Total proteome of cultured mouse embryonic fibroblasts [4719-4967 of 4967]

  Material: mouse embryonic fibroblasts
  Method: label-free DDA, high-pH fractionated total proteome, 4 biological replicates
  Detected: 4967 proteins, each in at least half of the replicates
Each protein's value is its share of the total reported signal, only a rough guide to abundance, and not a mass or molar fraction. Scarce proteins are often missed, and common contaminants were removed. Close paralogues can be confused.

rank,gene,protein id,protein,share (ppm)
4719,Zdhhc13,Q9CWU2,Palmitoyltransferase ZDHHC13,1.6
4720,Fpgs,P48760,"Folylpolyglutamate synthase, mitochondrial",1.6
4721,Haus2,Q9CQS9,HAUS augmin-like complex subunit 2,1.6
4722,Chuk,Q60680,Inhibitor of nuclear factor kappa-B kinase subunit alpha,1.6
4723,Nfrkb,Q6PIJ4,Nuclear factor related to kappa-B-binding protein,1.6
4724,Abi2,P62484,Abl interactor 2,1.6
4725,Zfand6,Q9DCH6,AN1-type zinc finger protein 6,1.6
4726,Stx16,Q8BVI5,Syntaxin-16,1.6
4727,Tprn,A2AI08,Taperin,1.6
4728,Letmd1,Q924L1,LETM1 domain-containing protein 1,1.6
4729,Zcchc17,Q9ESX4,Zinc finger CCHC domain-containing protein 17,1.5
4730,Pank4,Q80YV4,4'-phosphopantetheine phosphatase,1.5
4731,Ring1,O35730,E3 ubiquitin-protein ligase RING1,1.5
4732,Ikbkb,O88351,Inhibitor of nuclear factor kappa-B kinase subunit beta,1.5
4733,Phf8,Q80TJ7,Histone lysine demethylase PHF8,1.5
4734,Fem1b,Q9Z2G0,Protein fem-1 homolog B,1.5
4735,Faim,Q9WUD8,Fas apoptotic inhibitory molecule 1,1.5
4736,Glmp,Q9JHJ3,Glycosylated lysosomal membrane protein,1.5
4737,Isca1,Q9D924,"Iron-sulfur cluster assembly 1 homolog, mitochondrial",1.5
4738,Ahr,P30561,Aryl hydrocarbon receptor,1.5
4739,Dcxr,Q91X52,L-xylulose reductase,1.5
4740,Wwp2,Q9DBH0,NEDD4-like E3 ubiquitin-protein ligase WWP2,1.5
4741,Caskin2,Q8VHK1,Caskin-2,1.5
4742,Atrn,Q9WU60,Attractin,1.5
4743,Uprt,B1AVZ0,Uracil phosphoribosyltransferase homolog,1.4
4744,Tdp1,Q8BJ37,Tyrosyl-DNA phosphodiesterase 1,1.4
4745,Tbc1d4,Q8BYJ6,TBC1 domain family member 4,1.4
4746,Etnk1,Q9D4V0,Ethanolamine kinase 1,1.4
4747,Arf2,Q8BSL7,ADP-ribosylation factor 2,1.4
4748,Tcaf1,Q8BNE1,TRPM8 channel-associated factor 1,1.4
4749,B3gat3,P58158,Galactosylgalactosylxylosylprotein 3-beta-glucuronosyltransferase 3,1.4
4750,Slc35g1,Q8BY79,Solute carrier family 35 member G1,1.4
4751,Rttn,Q8R4Y8,Rotatin,1.4
4752,Atad5,Q4QY64,ATPase family AAA domain-containing protein 5,1.4
4753,Iqgap2,Q3UQ44,Ras GTPase-activating-like protein IQGAP2,1.4
4754,Carmil1,Q6EDY6,F-actin-uncapping protein LRRC16A,1.4
4755,Pms2,P54279,Mismatch repair endonuclease PMS2,1.4
4756,Stx2,Q00262,Syntaxin-2,1.4
4757,Rab22a,P35285,Ras-related protein Rab-22A,1.4
4758,Selenoo,Q9DBC0,"Protein adenylyltransferase SelO, mitochondrial",1.4
4759,Rmi1,Q9D4G9,RecQ-mediated genome instability protein 1,1.4
4760,Tcf3,P15806,Transcription factor E2-alpha,1.4
4761,Lin9,Q8C735,Protein lin-9 homolog,1.4
4762,Q8BGC1,Q8BGC1,UPF0489 protein C5orf22 homolog,1.4
4763,Cgnl1,Q6AW69,Cingulin-like protein 1,1.4
4764,Igsf10,Q3V1M1,Immunoglobulin superfamily member 10,1.4
4765,Helz,Q6DFV5,Probable helicase with zinc finger domain,1.4
4766,Usp48,Q3V0C5,Ubiquitin carboxyl-terminal hydrolase 48,1.4
4767,Bap1,Q99PU7,Ubiquitin carboxyl-terminal hydrolase BAP1,1.4
4768,Med13,Q5SWW4,Mediator of RNA polymerase II transcription subunit 13,1.4
4769,Agrn,A2ASQ1,Agrin,1.4
4770,Dhrsx,Q8VBZ0,Polyprenol dehydrogenase,1.3
4771,Msl1,Q6PDM1,Male-specific lethal 1 homolog,1.3
4772,Bicra,F8VPZ9,BRD4-interacting chromatin-remodeling complex-associated protein,1.3
4773,Pmepa1,Q9D7R2,Protein TMEPAI,1.3
4774,Ttc28,Q80XJ3,Tetratricopeptide repeat protein 28,1.3
4775,Aktip,Q64362,AKT-interacting protein,1.3
4776,Trappc9,Q3U0M1,Trafficking protein particle complex subunit 9,1.3
4777,Ndfip2,Q91ZP6,NEDD4 family-interacting protein 2,1.3
4778,Nucb1,Q02819,Nucleobindin-1,1.3
4779,Timm22,Q9CQ85,Mitochondrial import inner membrane translocase subunit Tim22,1.3
4780,Chst12,Q99LL3,Carbohydrate sulfotransferase 12,1.3
4781,Gorasp1,Q91X51,Golgi reassembly-stacking protein 1,1.3
4782,Taok3,Q8BYC6,Serine/threonine-protein kinase TAO3,1.3
4783,Fem1c,Q8CEF1,Protein fem-1 homolog C,1.3
4784,Adamts5,Q9R001,A disintegrin and metalloproteinase with thrombospondin motifs 5,1.3
4785,Pip5k1c,O70161,Phosphatidylinositol 4-phosphate 5-kinase type-1 gamma,1.3
4786,Fyn,P39688,Tyrosine-protein kinase Fyn,1.3
4787,Mtbp,Q8BJS8,Mdm2-binding protein,1.3
4788,Mtmr14,Q8VEL2,"Phosphatidylinositol-3,5-bisphosphate 3-phosphatase MTMR14",1.3
4789,Dcbld2,Q91ZV3,"Discoidin, CUB and LCCL domain-containing protein 2",1.3
4790,Borcs5,Q9D920,BLOC-1-related complex subunit 5,1.3
4791,Taf11,Q99JX1,Transcription initiation factor TFIID subunit 11,1.3
4792,Matn2,O08746,Matrilin-2,1.3
4793,Phc3,Q8CHP6,Polyhomeotic-like protein 3,1.3
4794,Tsc1,Q9EP53,Hamartin,1.3
4795,Gon4l,Q9DB00,GON-4-like protein,1.3
4796,Setx,A2AKX3,Probable helicase senataxin,1.3
4797,Sgcd,P82347,Delta-sarcoglycan,1.3
4798,Marcksl1,P28667,MARCKS-related protein,1.3
4799,Wdsub1,Q9D0I6,"WD repeat, SAM and U-box domain-containing protein 1",1.3
4800,Spice1,Q8C804,Spindle and centriole-associated protein 1,1.2
4801,Cnnm3,Q32NY4,Metal transporter CNNM3,1.2
4802,Gnptg,Q6S5C2,N-acetylglucosamine-1-phosphotransferase subunit gamma,1.2
4803,Zranb2,Q9R020,Zinc finger Ran-binding domain-containing protein 2,1.2
4804,Sde2,Q8K1J5,Splicing regulator SDE2,1.2
4805,Znf219,Q6IQX8,Zinc finger protein 219,1.2
4806,Mink1,Q9JM52,Misshapen-like kinase 1,1.2
4807,Sik2,Q8CFH6,Serine/threonine-protein kinase SIK2,1.2
4808,Znf787,Q8BIF9,Zinc finger protein 787,1.2
4809,Srebf2,Q3U1N2,Sterol regulatory element-binding protein 2,1.2
4810,Aff4,Q9ESC8,AF4/FMR2 family member 4,1.2
4811,Sp9,Q64HY3,Transcription factor Sp9,1.2
4812,Fat4,Q2PZL6,Protocadherin Fat 4,1.2
4813,Dlg5,E9Q9R9,Disks large homolog 5,1.1
4814,Uros,P51163,Uroporphyrinogen-III synthase,1.1
4815,Mtrr,Q8C1A3,Methionine synthase reductase,1.1
4816,Samd4b,Q80XS6,Protein Smaug homolog 2,1.1
4817,Gpatch1,Q9DBM1,G patch domain-containing protein 1,1.1
4818,Als2,Q920R0,Alsin,1.1
4819,Dph7,Q9CYU6,Diphthine methyltransferase,1.1
4820,Jade1,Q6ZPI0,Protein Jade-1,1.1
4821,Ints12,Q9D168,Integrator complex subunit 12,1.1
4822,Dlc1,Q9R0Z9,Rho GTPase-activating protein 7,1.1
4823,Btd,Q8CIF4,Biotinidase,1.1
4824,Gspt2,Q149F3,Eukaryotic peptide chain release factor GTP-binding subunit ERF3B,1.1
4825,Micall1,Q8BGT6,MICAL-like protein 1,1.1
4826,Ttc19,Q8CC21,"Tetratricopeptide repeat protein 19, mitochondrial",1.1
4827,Antkmt,Q501J2,Adenine nucleotide translocase lysine N-methyltransferase,1.1
4828,Arf1,P84078,ADP-ribosylation factor 1,1
4829,Wipf2,Q6PEV3,WAS/WASL-interacting protein family member 2,1
4830,Cic,Q924A2,Protein capicua homolog,1
4831,Igsf3,Q6ZQA6,Immunoglobulin superfamily member 3,1
4832,Uimc1,Q5U5Q9,BRCA1-A complex subunit RAP80,1
4833,Lrrk2,Q5S006,Leucine-rich repeat serine/threonine-protein kinase 2,1
4834,Wdr47,Q8CGF6,WD repeat-containing protein 47,1
4835,Yes1,Q04736,Tyrosine-protein kinase Yes,1
4836,Gpat4,Q8K2C8,Glycerol-3-phosphate acyltransferase 4,1
4837,Mindy4,Q3UQI9,Probable ubiquitin carboxyl-terminal hydrolase MINDY-4,0.99
4838,Znf574,Q8BY46,Zinc finger protein 574,0.99
4839,Atp2a1,Q8R429,Sarcoplasmic/endoplasmic reticulum calcium ATPase 1,0.99
4840,Dna2,Q6ZQJ5,DNA replication ATP-dependent helicase/nuclease DNA2,0.99
4841,Exoc5,Q3TPX4,Exocyst complex component 5,0.98
4842,Tnk2,O54967,Activated CDC42 kinase 1,0.98
4843,Mcrs1,Q99L90,Microspherule protein 1,0.98
4844,Epg5,Q80TA9,Ectopic P granules protein 5 homolog,0.97
4845,Polr3d,Q91WD1,DNA-directed RNA polymerase III subunit RPC4,0.96
4846,Fgfr1,P16092,Fibroblast growth factor receptor 1,0.96
4847,Tysnd1,Q9DBA6,Peroxisomal leader peptide-processing protease,0.96
4848,Hpdl,Q8K248,4-hydroxyphenylpyruvate dioxygenase-like protein,0.95
4849,Fuca2,Q99KR8,Plasma alpha-L-fucosidase,0.95
4850,Glrx2,Q923X4,"Glutaredoxin-2, mitochondrial",0.94
4851,Pwwp3a,Q6DID5,PWWP domain-containing DNA repair factor 3A,0.94
4852,Iba57,Q8CAK1,"Iron-sulfur cluster assembly factor IBA57, mitochondrial",0.94
4853,Supt7l,Q9CZV5,STAGA complex 65 subunit gamma,0.94
4854,Ncoa6,Q9JL19,Nuclear receptor coactivator 6,0.93
4855,Dop1a,Q8BL99,Protein DOP1A,0.93
4856,Rc3h2,P0C090,Roquin-2,0.92
4857,Gtpbp10,Q8K013,GTP-binding protein 10,0.92
4858,Ttf1,Q62187,Transcription termination factor 1,0.91
4859,Arvcf,P98203,Splicing regulator ARVCF,0.91
4860,Vezt,Q3ZK22,Vezatin,0.91
4861,Arhgap31,A6X8Z5,Rho GTPase-activating protein 31,0.9
4862,Hdhd3,Q9CYW4,Haloacid dehalogenase-like hydrolase domain-containing protein 3,0.9
4863,Clcn6,O35454,H(+)/Cl(-) exchange transporter 6,0.89
4864,Rai1,Q61818,Retinoic acid-induced protein 1,0.88
4865,Donson,Q9QXP4,Protein downstream neighbor of Son,0.88
4866,Lrig1,P70193,Leucine-rich repeats and immunoglobulin-like domains protein 1,0.87
4867,Atr,Q9JKK8,Serine/threonine-protein kinase ATR,0.87
4868,Brf1,Q8CFK2,Transcription factor IIIB 90 kDa subunit,0.86
4869,Znf280d,Q68FE8,Zinc finger protein 280D,0.85
4870,Zbtb33,Q8BN78,Transcriptional regulator Kaiso,0.84
4871,Tubb1,A2AQ07,Tubulin beta-1 chain,0.84
4872,Nudt16,Q6P3D0,U8 snoRNA-decapping enzyme,0.84
4873,Mtm1,Q9Z2C5,Myotubularin,0.84
4874,Nsmce1,Q9D720,Non-structural maintenance of chromosomes element 1 homolog,0.82
4875,Prkg2,Q61410,cGMP-dependent protein kinase 2,0.81
4876,Ripor2,Q80U16,Rho family-interacting cell polarization regulator 2,0.81
4877,Macrod1,Q922B1,ADP-ribose glycohydrolase MACROD1,0.8
4878,Pir,Q9D711,Pirin,0.79
4879,Pklr,P53657,Pyruvate kinase PKLR,0.78
4880,Fxyd5,P97808,FXYD domain-containing ion transport regulator 5,0.78
4881,Vill,Q91YD6,Villin-like protein,0.77
4882,Efnb2,P52800,Ephrin-B2,0.77
4883,Hspa1l,P16627,Heat shock 70 kDa protein 1-like,0.76
4884,Sirt6,P59941,NAD-dependent protein deacylase sirtuin-6,0.75
4885,Mrpl54,Q9CPW3,Large ribosomal subunit protein mL54,0.75
4886,Nufip1,Q9QXX8,FMR1-interacting protein NUFIP1,0.75
4887,Tlk2,O55047,Serine/threonine-protein kinase tousled-like 2,0.73
4888,Nbea,Q9EPN1,Neurobeachin,0.73
4889,Als2cl,Q60I26,ALS2 C-terminal-like protein,0.72
4890,Fcsk,Q7TMC8,L-fucose kinase,0.71
4891,Akap10,O88845,"A-kinase anchor protein 10, mitochondrial",0.69
4892,Raf1,Q99N57,RAF proto-oncogene serine/threonine-protein kinase,0.68
4893,Dhx40,Q6PE54,Probable ATP-dependent RNA helicase DHX40,0.68
4894,Mgrn1,Q9D074,E3 ubiquitin-protein ligase MGRN1,0.68
4895,Vangl1,Q80Z96,Vang-like protein 1,0.67
4896,Sh3d19,Q91X43,SH3 domain-containing protein 19,0.67
4897,Trim26,Q99PN3,Tripartite motif-containing protein 26,0.66
4898,Kif1a,P33173,Kinesin-like protein KIF1A,0.66
4899,Simc1,E9Q6E9,SUMO-interacting motif-containing protein 1,0.66
4900,Bnc2,Q8BMQ3,Zinc finger protein basonuclin-2,0.66
4901,Brd9,Q3UQU0,Bromodomain-containing protein 9,0.65
4902,Fmnl2,A2APV2,Formin-like protein 2,0.63
4903,Ncoa7,Q6DFV7,Nuclear receptor coactivator 7,0.63
4904,Arhgap12,Q8C0D4,Rho GTPase-activating protein 12,0.63
4905,Khnyn,Q80U38,Protein KHNYN,0.62
4906,F8a1,Q00558,40-kDa huntingtin-associated protein,0.62
4907,Glce,Q9EPS3,D-glucuronyl C5-epimerase,0.61
4908,Pdss2,Q33DR3,All trans-polyprenyl-diphosphate synthase PDSS2,0.61
4909,Galnt10,Q6P9S7,Polypeptide N-acetylgalactosaminyltransferase 10,0.6
4910,Myo9a,Q8C170,Unconventional myosin-IXa,0.59
4911,Sike1,Q9CPR7,Suppressor of IKBKE 1,0.59
4912,Mastl,Q8C0P0,Serine/threonine-protein kinase greatwall,0.58
4913,Ank3,G5E8K5,Ankyrin-3,0.57
4914,H2bc7,P10853,Histone H2B type 1-F/J/L,0.56
4915,H2bc3,Q64475,Histone H2B type 1-B,0.56
4916,Hist1h2bp,Q8CGP2,Histone H2B type 1-P,0.56
4917,Pomt2,Q8BGQ4,Protein O-mannosyl-transferase 2,0.56
4918,Wdr91,Q7TMQ7,WD repeat-containing protein 91,0.56
4919,Klhdc2,Q4G5Y1,Kelch domain-containing protein 2,0.55
4920,Rbm45,Q8BHN5,RNA-binding protein 45,0.55
4921,Mtss2,Q6P9S0,Protein MTSS 2,0.54
4922,Drosha,Q5HZJ0,Ribonuclease 3,0.53
4923,Rbis,Q0VG62,Ribosomal biogenesis factor,0.53
4924,Gdf7,P43029,Growth/differentiation factor 7,0.52
4925,Dhx57,Q6P5D3,Putative ATP-dependent RNA helicase DHX57,0.52
4926,Dop1b,Q3UHQ6,Protein DOP1B,0.52
4927,Znf106,O88466,Zinc finger protein 106,0.51
4928,Myl6b,Q8CI43,Myosin light chain 6B,0.5
4929,Jmjd1c,Q69ZK6,Probable JmjC domain-containing histone demethylation protein 2C,0.5
4930,Cdk16,Q04735,Cyclin-dependent kinase 16,0.5
4931,Cnp,P16330,"2',3'-cyclic-nucleotide 3'-phosphodiesterase",0.5
4932,Ercc6,F8VPZ5,DNA excision repair protein ERCC-6,0.48
4933,Cavin3,Q91VJ2,Caveolae-associated protein 3,0.47
4934,Ctsw,P56203,Cathepsin W,0.45
4935,Cab39l,Q9DB16,Calcium-binding protein 39-like,0.43
4936,Sumo2,P61957,Small ubiquitin-related modifier 2,0.42
4937,Aph1a,Q8BVF7,Gamma-secretase subunit APH-1A,0.41
4938,Dvl1,P51141,Segment polarity protein dishevelled homolog DVL-1,0.38
4939,Sumo3,Q9Z172,Small ubiquitin-related modifier 3,0.37
4940,Apc,Q61315,Adenomatous polyposis coli protein,0.37
4941,Rcn3,Q8BH97,Reticulocalbin-3,0.36
4942,Ttyh2,Q3TH73,Protein tweety homolog 2,0.35
4943,Ap3b2,Q9JME5,AP-3 complex subunit beta-2,0.35
4944,Gxylt1,Q3UHH8,Glucoside xylosyltransferase 1,0.35
4945,Tbx15,O70306,T-box transcription factor TBX15,0.34
4946,Srbd1,Q497V5,S1 RNA-binding domain-containing protein 1,0.34
4947,Pde4a,O89084,"3',5'-cyclic-AMP phosphodiesterase 4A",0.34
4948,Cachd1,Q6PDJ1,VWFA and cache domain-containing protein 1,0.33
4949,Trmt44,Q9D2Q2,Probable tRNA (uracil-O(2)-)-methyltransferase,0.32
4950,Stk25,Q9Z2W1,Serine/threonine-protein kinase 25,0.28
4951,Mapk9,Q9WTU6,Mitogen-activated protein kinase 9,0.28
4952,Baz2b,A2AUY4,Bromodomain adjacent to zinc finger domain protein 2B,0.26
4953,Gfpt2,Q9Z2Z9,Glutamine--fructose-6-phosphate aminotransferase [isomerizing] 2,0.24
4954,Szt2,A2A9C3,KICSTOR complex protein SZT2,0.23
4955,Osbpl10,S4R1M9,Oxysterol-binding protein-related protein 10,0.21
4956,Tcaf2,Q921K8,TRPM8 channel-associated factor 2,0.19
4957,Nol3,Q9D1X0,Nucleolar protein 3,0.18
4958,Nav1,Q8CH77,Neuron navigator 1,0.18
4959,Kalrn,A2CG49,Kalirin,0.17
4960,Avl9,Q80U56,Late secretory pathway protein AVL9 homolog,0.16
4961,Bicd1,Q8BR07,Protein bicaudal D homolog 1,0.15
4962,Prkar1b,P12849,cAMP-dependent protein kinase type I-beta regulatory subunit,0.14
4963,Emsy,Q8BMB0,BRCA2-interacting transcriptional repressor EMSY,0.13
4964,Kdm3a,Q6PCM1,Lysine-specific demethylase 3A,0.13
4965,Brwd1,Q921C3,Bromodomain and WD repeat-containing protein 1,0.12
4966,Klc4,Q9DBS5,Kinesin light chain 4,0.056
4967,Atp2b4,Q6Q477,Plasma membrane calcium-transporting ATPase 4,0.037